**PSAO, Photosystem I subunit O, Arabidopsis thaliana**

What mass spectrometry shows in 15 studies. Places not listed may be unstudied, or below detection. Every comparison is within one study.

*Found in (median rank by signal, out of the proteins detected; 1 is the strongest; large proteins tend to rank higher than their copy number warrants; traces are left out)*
  rosette	no. 490 of 3800 (3 studies, 460 to 1400)
  leaf	no. 500 of 3100 (5 studies, 150 to 2100)

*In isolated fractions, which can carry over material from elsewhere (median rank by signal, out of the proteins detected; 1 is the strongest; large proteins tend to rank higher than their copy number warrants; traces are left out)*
  shoot, thylakoids	no. 120 of 2600 (1 study)
  leaf, thylakoid membranes	no. 210 of 1600 (2 studies, 170 to 250)

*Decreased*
  leaves of mature rosette of Arabidopsis thaliana; ciaf1-1 mutant vs wild type Col-0: 1.3-fold (n=2)
  leaves of 5-week-old Arabidopsis thaliana Col-0 plants; 8 h high light vs normal light: 5.7-fold (n=4)

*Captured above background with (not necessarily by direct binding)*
  GFP-trap pull-downs from rosette leaves of Arabidopsis thaliana 6 h after Pf0-1 avrRps4 infiltration; YFP-PAD4 pull-down vs YFP alone: quantified only in PAD4 WT (n=4)
  GFP-trap pull-downs from rosette leaves of Arabidopsis thaliana 6 h after Pf0-1 avrRps4 infiltration; SAG101-YFP pull-down vs YFP alone: quantified only in SAG101 WT (n=4)
  anti-GFP pull-downs from three-week-old Arabidopsis thaliana plants; SWP73B-YFP pull-down vs YFP-only control: quantified only in SWP73B bait (n=6)
  anti-GFP pull-downs from three-week-old Arabidopsis thaliana plants; SWI3D-YFP pull-down vs YFP-only control: quantified only in SWI3D bait (n=3)
  streptavidin pull-downs from 7-day-old Arabidopsis thaliana seedlings expressing TurboID-Venus-ROP6 vs streptavidin pull-downs from 7-day-old Arabidopsis thaliana seedlings expressing TurboID-YFP; TurboID-ROP6 pull-down vs TurboID-YFP alone, both mock-treated: quantified only in ROP6 mock (n=3)